JEQ12_005802 (Ig-like domain-containing protein) in Ovis aries [A0A836CZR9]

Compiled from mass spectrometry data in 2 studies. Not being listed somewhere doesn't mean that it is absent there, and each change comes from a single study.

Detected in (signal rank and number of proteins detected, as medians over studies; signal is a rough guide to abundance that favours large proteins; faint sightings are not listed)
liver | no. 1100 of 4800 (1 study)

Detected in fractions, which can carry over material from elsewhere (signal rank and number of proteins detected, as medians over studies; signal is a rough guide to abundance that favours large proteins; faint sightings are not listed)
amniotic epithelial cells, culture medium | no. 440 of 2400 (1 study)
amniotic epithelial cells, microvesicle-depleted culture medium | no. 590 of 2100 (1 study)